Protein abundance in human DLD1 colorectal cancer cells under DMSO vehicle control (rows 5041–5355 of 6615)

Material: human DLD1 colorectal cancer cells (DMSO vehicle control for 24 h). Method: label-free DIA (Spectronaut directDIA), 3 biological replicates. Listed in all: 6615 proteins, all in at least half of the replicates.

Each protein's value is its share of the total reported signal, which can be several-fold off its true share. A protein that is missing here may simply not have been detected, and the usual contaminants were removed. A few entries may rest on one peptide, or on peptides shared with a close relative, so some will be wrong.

| gene name | protein name | abundance (ppm) |
| --- | --- | --- |
| CAMK1 | Calcium/calmodulin-dependent protein kinase type 1 | 14 |
| EZHIP | EZH inhibitory protein | 14 |
| YIPF3 | Protein YIPF3 | 14 |
| CETN3 | Centrin-3 | 14 |
| LRP1 | Prolow-density lipoprotein receptor-related protein 1 | 14 |
| GEMIN2 | Gem-associated protein 2 | 14 |
| GSE1 | Genetic suppressor element 1 | 14 |
| PDZD8 | PDZ domain-containing protein 8 | 14 |
| KIF3A | Kinesin-like protein KIF3A | 14 |
| TMEM209 | Transmembrane protein 209 | 14 |
| AGPAT2 | 1-acyl-sn-glycerol-3-phosphate acyltransferase beta | 14 |
| ZNF830 | Zinc finger protein 830 | 14 |
| FAM118B | Protein FAM118B | 14 |
| LPIN1 | Phosphatidate phosphatase LPIN1 | 14 |
| PRAG1 | Inactive tyrosine-protein kinase PRAG1 | 14 |
| SMAP | Small acidic protein | 14 |
| ZNF217 | Zinc finger protein 217 | 14 |
| GPR180 | Integral membrane protein GPR180 | 14 |
| PHLDA1 | Pleckstrin homology-like domain family A member 1 | 14 |
| CEP41 | Centrosomal protein of 41 kDa | 14 |
| ERCC5 | DNA excision repair protein ERCC-5 | 14 |
| NCOA3 | Nuclear receptor coactivator 3 | 14 |
| SLC30A9 | Proton-coupled zinc antiporter SLC30A9, mitochondrial | 14 |
| CCS | Copper chaperone for superoxide dismutase | 14 |
| TPBG | Trophoblast glycoprotein | 14 |
| CHDH | Choline dehydrogenase, mitochondrial | 14 |
| SCIN | Scinderin | 14 |
| TECPR1 | Tectonin beta-propeller repeat-containing protein 1 | 14 |
| PWWP2A | PWWP domain-containing protein 2A | 14 |
| MICAL1 | [F-actin]-monooxygenase MICAL1 | 14 |
| DNAJB14 | DnaJ homolog subfamily B member 14 | 14 |
| CPEB4/CPEB2 | Cytoplasmic polyadenylation element-binding protein 4 | 14 |
| PTPN14 | Tyrosine-protein phosphatase non-receptor type 14 | 14 |
| SURF6 | Surfeit locus protein 6 | 14 |
| PRC1 | Protein regulator of cytokinesis 1 | 14 |
| STX8 | Syntaxin-8 | 14 |
| VPS39 | Vam6/Vps39-like protein | 14 |
| NDC80 | Kinetochore protein NDC80 homolog | 14 |
| RCE1 | CAAX prenyl protease 2 | 14 |
| ATG9A | Autophagy-related protein 9A | 14 |
| ARR3 | Arrestin-C | 14 |
| ULBP3 | UL16-binding protein 3 | 14 |
| ZBTB8OS | Protein archease | 13 |
| TMC4 | Voltage-gated chloride channel TMC4 | 13 |
| WDR45B | WD repeat domain phosphoinositide-interacting protein 3 | 13 |
| FAM20B | Glycosaminoglycan xylosylkinase | 13 |
| MAP4K3 | Mitogen-activated protein kinase kinase kinase kinase 3 | 13 |
| PEA15 | Astrocytic phosphoprotein PEA-15 | 13 |
| SRXN1 | Sulfiredoxin-1 | 13 |
| PTPN13 | Tyrosine-protein phosphatase non-receptor type 13 | 13 |
| STIM2 | Stromal interaction molecule 2 | 13 |
| PUDP | Pseudouridine-5'-phosphatase | 13 |
| TFDP1 | Transcription factor Dp-1 | 13 |
| INPP4A | Inositol polyphosphate-4-phosphatase type I A | 13 |
| RBSN | Rabenosyn-5 | 13 |
| COMMD3 | COMM domain-containing protein 3 | 13 |
| NKAP | NF-kappa-B-activating protein | 13 |
| ZCCHC2 | Zinc finger CCHC domain-containing protein 2 | 13 |
| FAM83D | Protein FAM83D | 13 |
| MAN2A2 | Alpha-mannosidase 2x | 13 |
| PIK3CB | Phosphatidylinositol 4,5-bisphosphate 3-kinase catalytic subunit beta isoform | 13 |
| TEAD4 | Transcriptional enhancer factor TEF-3 | 13 |
| CXXC1 | CXXC-type zinc finger protein 1 | 13 |
| SHQ1 | Protein SHQ1 homolog | 13 |
| FIGNL1 | Fidgetin-like protein 1 | 13 |
| TSSC4 | U5 small nuclear ribonucleoprotein TSSC4 | 13 |
| NMI | N-myc-interactor | 13 |
| HEATR5B | HEAT repeat-containing protein 5B | 13 |
| GINS1 | DNA replication complex GINS protein PSF1 | 13 |
| SPTY2D1 | Protein SPT2 homolog | 13 |
| TLE4 | Transducin-like enhancer protein 4 | 13 |
| TTC17 | Tetratricopeptide repeat protein 17 | 13 |
| IMUP | Immortalization up-regulated protein | 13 |
| PRR5-ARHGAP8 | PRR5-ARHGAP8 readthrough | 13 |
| NAT1 | Arylamine N-acetyltransferase 1 | 13 |
| DUS2 | tRNA-dihydrouridine(20) synthase [NAD(P)+]-like | 13 |
| DSN1 | Kinetochore-associated protein DSN1 homolog | 13 |
| SIRT5 | NAD-dependent protein deacylase sirtuin-5, mitochondrial | 13 |
| BTBD2 | BTB/POZ domain-containing protein 2 | 13 |
| OS9 | Protein OS-9 | 13 |
| WDTC1 | WD and tetratricopeptide repeats protein 1 | 13 |
| P4HTM | Transmembrane prolyl 4-hydroxylase | 13 |
| TARBP2 | RISC-loading complex subunit TARBP2 | 13 |
| SGSH | N-sulphoglucosamine sulphohydrolase | 13 |
| PMF1 | Polyamine-modulated factor 1 | 13 |
| SNX7 | Sorting nexin-7 | 13 |
| TM7SF2 | Delta(14)-sterol reductase TM7SF2 | 13 |
| SOAT1 | Sterol O-acyltransferase 1 | 13 |
| ZER1 | Protein zer-1 homolog | 13 |
| ACAD8 | Isobutyryl-CoA dehydrogenase, mitochondrial | 13 |
| CIZ1 | Cip1-interacting zinc finger protein | 13 |
| UBR7 | Putative E3 ubiquitin-protein ligase UBR7 | 13 |
| ITGA5 | Integrin alpha-5 | 13 |
| RBM15B | Putative RNA-binding protein 15B | 13 |
| WEE1 | Wee1-like protein kinase | 13 |
| TEFM | Transcription elongation factor, mitochondrial | 13 |
| SP1 | Transcription factor Sp1 | 13 |
| UBE2G1 | Ubiquitin-conjugating enzyme E2 G1 | 13 |
| SCGN | Secretagogin | 13 |
| RNF31 | E3 ubiquitin-protein ligase RNF31 | 13 |
| UIMC1 | BRCA1-A complex subunit RAP80 | 13 |
| DNAJB4 | DnaJ homolog subfamily B member 4 | 13 |
| RALGPS2 | Ras-specific guanine nucleotide-releasing factor RalGPS2 | 13 |
| DCP2 | m7GpppN-mRNA hydrolase | 13 |
| NF2 | Merlin | 13 |
| EDEM3 | ER degradation-enhancing alpha-mannosidase-like protein 3 | 13 |
| ICOSLG | ICOS ligand | 13 |
| CENPV | Centromere protein V | 13 |
| MTARC2 | Mitochondrial amidoxime reducing component 2 | 13 |
| DESI2 | Deubiquitinase DESI2 | 13 |
| TRAPPC8 | Trafficking protein particle complex subunit 8 | 13 |
| USP24 | Ubiquitin carboxyl-terminal hydrolase 24 | 13 |
| MAP3K4 | Mitogen-activated protein kinase kinase kinase 4 | 13 |
| COX6B1 | Cytochrome c oxidase subunit 6B1 | 13 |
| TTI2 | TELO2-interacting protein 2 | 13 |
| ANKIB1 | Ankyrin repeat and IBR domain-containing protein 1 | 13 |
| JMJD4 | 2-oxoglutarate and iron-dependent oxygenase JMJD4 | 13 |
| ADO | 2-aminoethanethiol dioxygenase | 13 |
| B3GNT3 | N-acetyllactosaminide beta-1,3-N-acetylglucosaminyltransferase 3 | 13 |
| HINT2 | Adenosine 5'-monophosphoramidase HINT2 | 13 |
| COMMD8 | COMM domain-containing protein 8 | 13 |
| NPRL2 | GATOR1 complex protein NPRL2 | 13 |
| SMARCAL1 | SWI/SNF-related matrix-associated actin-dependent regulator of chromatin subfamily A-like protein 1 | 13 |
| MGRN1 | E3 ubiquitin-protein ligase MGRN1 | 13 |
| FZD7 | Frizzled-7 | 13 |
| POLE | DNA polymerase epsilon catalytic subunit A | 13 |
| TMEM30A | Cell cycle control protein 50A | 13 |
| SCO2 | Protein SCO2 homolog, mitochondrial | 13 |
| EXPH5 | Exophilin-5 | 13 |
| MFSD6 | Major facilitator superfamily domain-containing protein 6 | 13 |
| ZC3H18 | Zinc finger CCCH domain-containing protein 18 | 13 |
| NT5C | 5'(3')-deoxyribonucleotidase, cytosolic type | 13 |
| ATF1 | Cyclic AMP-dependent transcription factor ATF-1 | 13 |
| AKT1S1 | Proline-rich AKT1 substrate 1 | 13 |
| PSMC3IP | Homologous-pairing protein 2 homolog | 13 |
| DDX53 | Probable ATP-dependent RNA helicase DDX53 | 13 |
| SH3PXD2B | SH3 and PX domain-containing protein 2B | 13 |
| DBI | Acyl-CoA-binding protein | 13 |
| MAN2B2 | Epididymis-specific alpha-mannosidase | 13 |
| COQ8B | Atypical kinase COQ8B, mitochondrial | 13 |
| MYL6B | Myosin light chain 6B | 13 |
| USP36 | Ubiquitin carboxyl-terminal hydrolase 36 | 13 |
| RAD51AP1 | RAD51-associated protein 1 | 13 |
| DAPK3 | Death-associated protein kinase 3 | 13 |
| ING1 | Inhibitor of growth protein 1 | 12 |
| ZNFX1 | NFX1-type zinc finger-containing protein 1 | 12 |
| CLIC3 | Chloride intracellular channel protein 3 | 12 |
| SHOC2 | Leucine-rich repeat protein SHOC-2 | 12 |
| TACC3 | Transforming acidic coiled-coil-containing protein 3 | 12 |
| DYRK1A | Dual specificity tyrosine-phosphorylation-regulated kinase 1A | 12 |
| PARS2 | Probable proline--tRNA ligase, mitochondrial | 12 |
| RSF1 | Remodeling and spacing factor 1 | 12 |
| SNX15 | Sorting nexin-15 | 12 |
| TERF2 | Telomeric repeat-binding factor 2 | 12 |
| CKS1B | Cyclin-dependent kinases regulatory subunit 1 | 12 |
| FOCAD | Focadhesin | 12 |
| RP1 | Oxygen-regulated protein 1 | 12 |
| ULK3 | Serine/threonine-protein kinase ULK3 | 12 |
| MRPL32 | Large ribosomal subunit protein bL32m | 12 |
| C6orf120 | UPF0669 protein C6orf120 | 12 |
| PHLDA2 | Pleckstrin homology-like domain family A member 2 | 12 |
| GRN | Progranulin | 12 |
| SLC19A1 | Reduced folate transporter | 12 |
| SPC24 | Kinetochore protein Spc24 | 12 |
| PDLIM2 | PDZ and LIM domain protein 2 | 12 |
| MOCOS | Molybdenum cofactor sulfurase | 12 |
| ACVR1 | Activin receptor type-1 | 12 |
| MTRES1 | Mitochondrial transcription rescue factor 1 | 12 |
| ABCC3 | ATP-binding cassette sub-family C member 3 | 12 |
| AP5M1 | AP-5 complex subunit mu-1 | 12 |
| FITM2 | Acyl-coenzyme A diphosphatase FITM2 | 12 |
| SKP2 | S-phase kinase-associated protein 2 | 12 |
| TMEM167A | Protein kish-A | 12 |
| COP1 | E3 ubiquitin-protein ligase COP1 | 12 |
| CSTF2T | Cleavage stimulation factor subunit 2 tau variant | 12 |
| PLBD1 | Phospholipase B-like 1 | 12 |
| PGAP1 | GPI inositol-deacylase | 12 |
| SLC35E1 | Solute carrier family 35 member E1 | 12 |
| NCK2 | Cytoplasmic protein NCK2 | 12 |
| ANGEL1 | Protein angel homolog 1 | 12 |
| NDUFAB1 | Acyl carrier protein, mitochondrial | 12 |
| CISD1 | CDGSH iron-sulfur domain-containing protein 1 | 12 |
| BET1L | BET1-like protein | 12 |
| RNASET2 | Ribonuclease T2 | 12 |
| GGA2 | ADP-ribosylation factor-binding protein GGA2 | 12 |
| WWP2 | NEDD4-like E3 ubiquitin-protein ligase WWP2 | 12 |
| TTC13 | Tetratricopeptide repeat protein 13 | 12 |
| DDA1 | DET1- and DDB1-associated protein 1 | 12 |
| PLEK2 | Pleckstrin-2 | 12 |
| NUDT15 | Nucleotide triphosphate diphosphatase NUDT15 | 12 |
| PANK2 | Pantothenate kinase 2, mitochondrial | 12 |
| HGF | Hepatocyte growth factor | 12 |
| MLST8 | Target of rapamycin complex subunit LST8 | 12 |
| SHCBP1 | SHC SH2 domain-binding protein 1 | 12 |
| UQCC3 | Ubiquinol-cytochrome-c reductase complex assembly factor 3 | 12 |
| THTPA | Thiamine-triphosphatase | 12 |
| TBC1D24 | TBC1 domain family member 24 | 12 |
| ZNRD2 | Protein ZNRD2 | 12 |
| TBC1D17 | TBC1 domain family member 17 | 12 |
| C3orf38 | Uncharacterized protein C3orf38 | 12 |
| ACTR3B | Actin-related protein 3B | 12 |
| KAT2A | Histone acetyltransferase KAT2A | 12 |
| NSMCE2 | E3 SUMO-protein ligase NSE2 | 12 |
| SHKBP1 | SH3KBP1-binding protein 1 | 12 |
| ATRX | Transcriptional regulator ATRX | 12 |
| HDDC3 | Guanosine-3',5'-bis(diphosphate) 3'-pyrophosphohydrolase MESH1 | 12 |
| COA6 | Cytochrome c oxidase assembly factor 6 homolog | 12 |
| IP6K1 | Inositol hexakisphosphate kinase 1 | 12 |
| UGT8 | 2-hydroxyacylsphingosine 1-beta-galactosyltransferase | 12 |
| INO80E | INO80 complex subunit E | 12 |
| ZNF24 | Zinc finger protein 24 | 12 |
| PLK1 | Serine/threonine-protein kinase PLK1 | 12 |
| DUSP6 | Dual specificity protein phosphatase 6 | 12 |
| ICA1 | Islet cell autoantigen 1 | 12 |
| CCM2 | Cerebral cavernous malformations 2 protein | 12 |
| CRELD2 | Protein disulfide isomerase CRELD2 | 12 |
| MBD1 | Methyl-CpG-binding domain protein 1 | 12 |
| SYF2 | Pre-mRNA-splicing factor SYF2 | 12 |
| UPP1 | Uridine phosphorylase 1 | 12 |
| THAP11 | THAP domain-containing protein 11 | 12 |
| OPTN | Optineurin | 12 |
| GOLIM4 | Golgi integral membrane protein 4 | 12 |
| SGPP1 | Sphingosine-1-phosphate phosphatase 1 | 12 |
| RAD51C | DNA repair protein RAD51 homolog 3 | 12 |
| TAOK2 | Serine/threonine-protein kinase TAO2 | 12 |
| SIN3B | Paired amphipathic helix protein Sin3b | 12 |
| SEC22A | Vesicle-trafficking protein SEC22a | 12 |
| ATF7IP | Activating transcription factor 7-interacting protein 1 | 12 |
| CBX4 | E3 SUMO-protein ligase CBX4 | 12 |
| RSPRY1 | RING finger and SPRY domain-containing protein 1 | 12 |
| ENSA | Alpha-endosulfine | 12 |
| PRPF18 | Pre-mRNA-splicing factor 18 | 12 |
| DHX32 | Putative pre-mRNA-splicing factor ATP-dependent RNA helicase DHX32 | 12 |
| SNX25 | Sorting nexin-25 | 12 |
| SKA2 | Spindle and kinetochore-associated protein 2 | 12 |
| ATG13 | Autophagy-related protein 13 | 12 |
| CRELD1 | Protein disulfide isomerase CRELD1 | 12 |
| RNF14 | E3 ubiquitin-protein ligase RNF14 | 12 |
| GRK6 | G protein-coupled receptor kinase 6 | 12 |
| DNAH6 | Dynein axonemal heavy chain 6 | 12 |
| NHERF2 | Na(+)/H(+) exchange regulatory cofactor NHE-RF2 | 12 |
| LENG8 | Leukocyte receptor cluster member 8 | 12 |
| EEF1AKMT4/EEF1AKMT4-ECE2 | EEF1A lysine methyltransferase 4 | 12 |
| CARNMT1 | Carnosine N-methyltransferase | 12 |
| SLC4A2 | Anion exchange protein 2 | 12 |
| C2orf69 | Mitochondrial protein C2orf69 | 12 |
| MEN1 | Menin | 12 |
| FAHD1 | Oxaloacetate tautomerase FAHD1, mitochondrial | 12 |
| TPRG1L | Tumor protein p63-regulated gene 1-like protein | 12 |
| BRD9 | Bromodomain-containing protein 9 | 12 |
| PNISR | Arginine/serine-rich protein PNISR | 12 |
| TMEM102 | Transmembrane protein 102 | 12 |
| ARG2 | Arginase-2, mitochondrial | 12 |
| DPH7 | Diphthine methyltransferase | 12 |
| CHRAC1 | Chromatin accessibility complex protein 1 | 12 |
| HMMR | Hyaluronan mediated motility receptor | 11 |
| ETFRF1 | Electron transfer flavoprotein regulatory factor 1 | 11 |
| FTL | Ferritin light chain | 11 |
| POU2F1 | POU domain, class 2, transcription factor 1 | 11 |
| PEX13 | Peroxisomal membrane protein PEX13 | 11 |
| KIN | DNA/RNA-binding protein KIN17 | 11 |
| AMMECR1 | Nuclear protein AMMECR1 | 11 |
| DDX28 | Probable ATP-dependent RNA helicase DDX28 | 11 |
| CASP10 | Caspase-10 | 11 |
| MAP4K5 | Mitogen-activated protein kinase kinase kinase kinase 5 | 11 |
| DHRSX | Polyprenol dehydrogenase | 11 |
| LMF2 | Lipase maturation factor 2 | 11 |
| CEBPB | CCAAT/enhancer-binding protein beta | 11 |
| TMEM70 | Transmembrane protein 70, mitochondrial | 11 |
| MAGI1 | Membrane-associated guanylate kinase, WW and PDZ domain-containing protein 1 | 11 |
| POLR2J | DNA-directed RNA polymerase II subunit RPB11-a | 11 |
| GXYLT1 | Glucoside xylosyltransferase 1 | 11 |
| SDSL | Serine dehydratase-like | 11 |
| MIX23 | Protein MIX23 | 11 |
| HNF1A | Hepatocyte nuclear factor 1-alpha | 11 |
| FHIP1B | FHF complex subunit HOOK-interacting protein 1B | 11 |
| IL6ST | Interleukin-6 receptor subunit beta | 11 |
| CCNYL1 | Cyclin-Y-like protein 1 | 11 |
| CARD10 | Caspase recruitment domain-containing protein 10 | 11 |
| TRIO | Triple functional domain protein | 11 |
| SEMA4D | Semaphorin-4D | 11 |
| SETX | Probable helicase senataxin | 11 |
| LCMT2 | tRNA wybutosine-synthesizing protein 4 | 11 |
| GSKIP | GSK3B-interacting protein | 11 |
| ILRUN | Protein ILRUN | 11 |
| AHNAK2 | Protein AHNAK2 | 11 |
| PTGES | Prostaglandin E synthase | 11 |
| PFKFB1/PFKFB4 | 6-phosphofructo-2-kinase/fructose-2,6-bisphosphatase 1 | 11 |
| HOXA11 | Homeobox protein Hox-A11 | 11 |
| SFXN4 | Sideroflexin-4 | 11 |
| TAF12 | Transcription initiation factor TFIID subunit 12 | 11 |
| PYGL | Glycogen phosphorylase, liver form | 11 |
| PRMT7 | Protein arginine N-methyltransferase 7 | 11 |
| LDLR | Low-density lipoprotein receptor | 11 |
| CENPS | Centromere protein S | 11 |
| PPP3R1 | Calcineurin subunit B type 1 | 11 |
| XIAP | E3 ubiquitin-protein ligase XIAP | 11 |
| ARID4B | AT-rich interactive domain-containing protein 4B | 11 |
| OPLAH | 5-oxoprolinase | 11 |
| PIK3R1 | Phosphatidylinositol 3-kinase regulatory subunit alpha | 11 |
| RBBP9 | Serine hydrolase RBBP9 | 11 |
| CYB561 | Transmembrane ascorbate-dependent reductase CYB561 | 11 |
| EDRF1 | Erythroid differentiation-related factor 1 | 11 |
| MAPRE2 | Microtubule-associated protein RP/EB family member 2 | 11 |
| WRNIP1 | ATPase WRNIP1 | 11 |
| WTAP | Pre-mRNA-splicing regulator WTAP | 11 |
| GAL3ST2 | Galactose-3-O-sulfotransferase 2 | 11 |
| ADAM17 | Disintegrin and metalloproteinase domain-containing protein 17 | 11 |
| EIF1AD | Probable RNA-binding protein EIF1AD | 11 |
| ATF7 | Cyclic AMP-dependent transcription factor ATF-7 | 11 |
| PTP4A1 | Protein tyrosine phosphatase type IVA 1 | 11 |
| SIRT2 | NAD-dependent protein deacetylase | 11 |
| C2orf16 | SPATA31 subfamily H member 1 | 11 |
| VMP1 | Vacuole membrane protein 1 | 11 |
| DVL1 | Segment polarity protein dishevelled homolog DVL-1 | 11 |